## Mus musculus Peptidyl-prolyl cis-trans isomerase FKBP7 (Fkbp7)

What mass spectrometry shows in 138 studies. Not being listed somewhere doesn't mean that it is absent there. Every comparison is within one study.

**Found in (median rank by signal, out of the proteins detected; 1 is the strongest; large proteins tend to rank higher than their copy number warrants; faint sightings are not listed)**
• fibroblasts; #770 of 7900 (1 study)
• skin fibroblasts; #710 of 5400 (1 study)
• lung fibroblasts; #840 of 7100 (1 study)
• KP-1 cells; #730 of 3600 (1 study)
• lymph node fibroblastic reticular cells; #770 of 2800 (1 study)
• pericytes; #1100 of 5000 (1 study)
• gonadal adipose tissue; #1400 of 6400 (1 study)
• calvarial osteoblasts; #1200 of 4800 (1 study)
• skeletal muscle; #1500 of 6500 (3 studies, 690 to 3600)
• KPK cells; #1200 of 3700 (1 study)
• cortical astrocytes; #1800 of 6500 (1 study)
• embryo head; #1900 of 7400 (1 study)
• gonadal white adipocytes; #2000 of 7600 (1 study)
• embryonic fibroblasts; #1900 of 6400 (20 studies, middle half 1300 to 2400)
• C2C12 myotubes; #1500 of 3800 (3 studies, 1500 to 2000)
• thoracic aorta; #2200 of 7900 (1 study)
• cardiac endothelial cells; #1200 of 2100 (1 study)
• aorta; #1700 of 4400 (3 studies, 930 to 2300)
• tenocytes; #2000 of 6200 (1 study)
• tendon; #1600 of 3600 (1 study)
• skin; #1500 of 2700 (3 studies, 800 to 3100)
• primary myoblasts; #2200 of 6000 (1 study)
• RAW264.7 cells; #1500 of 2800 (1 study)
• forepaw; #1700 of 3500 (1 study)
• right atrium; #2200 of 5500 (1 study)
• left atrium; #2200 of 5500 (1 study)
• pulmonary artery smooth muscle cells; #1400 of 2200 (1 study)
• podocytes; #2600 of 7400 (1 study)
• heart left ventricle; #2000 of 3900 (2 studies, 1500 to 2400)
• paw skin; #2600 of 6900 (2 studies, 2500 to 2700)
• diaphragm; #2600 of 6100 (1 study)
• 3T3-L1 adipocytes; #1800 of 3000 (1 study)
• sciatic nerve; #2800 of 7000 (3 studies, 2800 to 3400)
• epididymal white adipose tissue; #2700 of 6200 (3 studies, 1500 to 2900)
• cardiac outflow tract; #2700 of 6200 (1 study)
• cardiomyocytes; #2600 of 5800 (2 studies, 2100 to 3100)
• adipose tissue; #2800 of 6500 (1 study)
• right ventricle; #2500 of 4900 (1 study)
• heart; #2500 of 4800 (11 studies, middle half 2300 to 3200)
• stomach; #3300 of 7700 (2 studies, 3000 to 3500)
• bEnd.3 cells; #2900 of 5600 (1 study)
• back skin; #2300 of 3600 (1 study)
• lung; #3400 of 7400 (8 studies, middle half 3200 to 4200)
• muscle-tendon junction; #2300 of 3400 (1 study)
• brown adipose tissue; #2900 of 5300 (6 studies, 2200 to 5000)
• NIH-3T3 cells; #3000 of 5800 (4 studies, 2000 to 4400)
• CD8+ T cells; #3500 of 7700 (2 studies, 1700 to 5300)
• large intestine; #3500 of 7300 (1 study)
• LLC cells; #3100 of 5500 (1 study)
• ovary; #3700 of 7900 (1 study)
• neural stem cells; #2700 of 4000 (1 study)
• spinal cord stem cell cultures; #3700 of 7700 (1 study)
• calvaria; #2900 of 4600 (1 study)
• lung tumor; #3200 of 5500 (1 study)
• glomerulus; #3500 of 6300 (1 study)
• subcutaneous white adipose tissue; #3400 of 6100 (3 studies, 1300 to 3900)
• left ventricle; #3100 of 5100 (2 studies, 2700 to 3500)
• visceral adipose tissue; #3500 of 6300 (2 studies, 2500 to 4500)
• Hepa 1-6 cells; #3600 of 6100 (2 studies, 2700 to 4500)
• colon; #4300 of 8700 (2 studies, 3400 to 5200)
• kidney; #4100 of 7500 (4 studies, 2800 to 5700)
• small cell lung cancer cells; #3600 of 5700 (1 study)
• dorsal root ganglion; #4200 of 7900 (3 studies, 2400 to 5200)
• liver sinusoidal endothelial cells; #3900 of 6500 (1 study)
• astrocytes; #4000 of 6800 (2 studies, 3700 to 4300)
• muscle stem cells; #4000 of 6900 (1 study)
• subcutaneous adipose tissue; #4600 of 8700 (1 study)
• hepatoma cells; #4700 of 8600 (1 study)
• cerebral cortex; #4200 of 6800 (1 study)
• B16-F10 cells; #4400 of 7400 (1 study)
• pancreatic cancer cells; #4400 of 7100 (1 study)
• mammary xenograft tumor (Homo sapiens with Mus musculus); #4700 of 8100 (1 study)
• NSC-34 cells; #4300 of 6300 (1 study)
• cultured microglia; #4500 of 7000 (1 study)
• bone marrow-derived macrophages; #4800 of 7800 (1 study)
• ML-1 cells; #4600 of 7100 (1 study)
• glomeruli; #5500 of 9700 (1 study)
• testis; #5300 of 8900 (2 studies, 4500 to 6000)
• kidney glomerulus; #5300 of 8800 (1 study)
• brain; #6600 of 11000 (1 study)

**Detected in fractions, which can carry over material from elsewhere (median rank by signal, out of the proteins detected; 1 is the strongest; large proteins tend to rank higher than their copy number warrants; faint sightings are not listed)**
• dental epithelium, nucleus; #200 of 2000 (1 study)
• small intestinal epithelial cells, membranes; #1600 of 6400 (1 study)

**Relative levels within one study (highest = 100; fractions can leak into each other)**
• right atrium 100, left atrium 100, left ventricle 23, right ventricle 9
• subcutaneous white adipose tissue 100, gonadal adipose tissue 87, heart 52, kidney 40, down to lung 20
• paw skin 100, dorsal root ganglion 43, sciatic nerve 19

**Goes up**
• secreted proteins in concentrated culture supernatant of mouse 9091 pancreatic cancer cells | trametinib plus nintedanib (7 days) vs untreated | 3.8× (n=3)
• adipocyte-derived extracellular vesicles from epididymal white adipose tissue of male C57BL/6J mice, isolated by ultracentrifugation | obese vs lean mice, ultracentrifugation-isolated AdEVs | 1.8× (n=4)
• C2C12 mouse myotubes | T-cadherin siRNA vs control siRNA | 1.6× (n=4)
• C2C12 mouse myotubes | sorafenib vs DMSO | 2× (n=3)
• mouse embryonic fibroblasts and early iPSC colonies during reprogramming with Yamanaka factors | CYLD-deficient vs wild-type, day 3 of reprogramming | 2.3× (n=3)
• heart tissue of mice | heterozygous Chchd10 mutant knock-in vs wild type | 1.5× (n=4)
• hearts of mice | AAV wild-type Rbm20 vs PBS, in wild-type mice | 1.9× (n=4)
• hearts of mice | Rbm20-R636Q homozygous (DCM) vs wild type, both given PBS | 1.7× (n=4)
• immortalized adult-derived mouse microglial (IMG) cells | LPS (24 h) vs untreated, in wild type cells | 3× (n=3)
• immortalized adult-derived mouse microglial (IMG) cells | LPS (24 h) vs untreated, in Kdm5b knockout cells | 2.7× (n=3)
• inguinal white adipose tissue of adult male C57BL/6J mice | high-fat diet-induced obesity vs chow-fed control | 3.2× (n=5)
• liver of male C57BL/6 mice | CCl4 vs olive oil control | 2.6× (n=3)
• livers of adult female mice after 24 h fasting | hepatocyte Tsc1 knockout with RagA GTP vs wild type | 1.7× (n=4)
• cytoplasmic fraction of livers from 3-month-old C57BL/6 mice | hepatocyte-specific Atg7 knockout vs control | 19×
• cytoplasmic fraction of livers from 3-month-old C57BL/6 mice | hepatocyte Atg7 knockout with p62 S351A vs control | 8.4×
• liver of mice | high-fat diet vs normal chow diet | 1.6× (n=8)
• cultured primary mouse mast cells | IL-4 vs untreated | 1.6× (n=4)
• cultured primary mouse mast cells | IgE and IL-4 vs untreated | 2× (n=4)
• cultured primary mouse mast cells | IL-4 and IL-33 vs untreated | 1.9× (n=4)
• cultured primary mouse mast cells | IgE, IL-4 and IL-33 vs untreated | 1.8× (n=4)
• mouse Pfa1 cells | BSO for 14 h vs untreated, in Txnrd1 knockout cells | quantified only in Txnrd1 ko + BSO 14 h (n=5)
• subcutaneous white adipose tissue of adult male C57BL/6 mice | high-fat diet vs control diet | 1.8× (n=6)
• subcutaneous white adipose tissue of adult male C57BL/6 mice | high-fat diet in low responders vs control diet | 1.7× (n=5)

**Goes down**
• mouse embryonic fibroblasts and early iPSC colonies during reprogramming with Yamanaka factors | day 3 vs day 0 of reprogramming, wild-type | 2.2× (n=3)
• mouse embryonic fibroblasts and early iPSC colonies during reprogramming with Yamanaka factors | day 3 vs day 0 of reprogramming, CYLD-deficient | 1.9× (n=3)
• immortalized mouse embryonic fibroblasts | Lonp1 siRNA knockdown (48 h) vs non-targeting siRNA | 1.7× (n=3)
• kidney of C57BL/6J mice | 4 weeks vs 1 week of age | 2.9× (n=10)
• liver of male C57BL/6 mice | NPLC0393 vs no NPLC0393, both with CCl4 | 2× (n=3)
• matrix vesicles isolated from extracellular matrix of MC3T3-E1 mouse osteoblast cultures | day 21 vs day 7 of osteogenic differentiation | 1.9× (n=3)
• mouse embryonic fibroblast (MEF) cells | osmotic stress (sucrose 450 mosm/L, 24 h) vs control medium, both Bpgm knockdown | 1.8× (n=5)
• paw skin (dermis and epidermis) of C57BL/6J mice | 14-week-old vs 4-week-old females | 3.1× (n=4)
• primary hepatocytes isolated from liver of adult male C57BL/6NTac mice and 2D-cultured vs liver of adult male C57BL/6NTac mice | 24 h 2D culture of primary hepatocytes vs whole liver | quantified only in Liver (n=8)
• sciatic nerve of C57BL/6J mice | 14-week-old vs 4-week-old females | 1.8× (n=3)
• back skin of mice | old vs young | 1.8× (n=4)

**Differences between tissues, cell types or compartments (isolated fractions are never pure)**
• Mus musculus | dorsal spinal cord vs dorsal root ganglia | quantified only in DRG (n=6)
• heart tissue of mice | left atrium vs left ventricle | 4.3× higher (n=3)
• heart tissue of mice | right atrium vs right ventricle | 8.9× higher (n=3)
• soleus muscle of mice, dissected into parts | tendon vs central muscle | 3.3× higher (n=4)
• soleus muscle of mice, dissected into parts | tendon vs muscle-tendon junction | 2.2× higher (n=4)

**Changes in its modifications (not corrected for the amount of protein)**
• S206 phosphorylation (O54998): quiescent primary lung fibroblasts from mice, grown to confluence in culture | 450 mOsm/l medium vs 350 mOsm/l control, both at 37 °C | 1.7× lower (n=2)
• S206 phosphorylation (O54998): quiescent primary lung fibroblasts from mice, grown to confluence in culture | 32 °C vs 37 °C, both in 350 mOsm/l medium | 1.9× lower (n=2)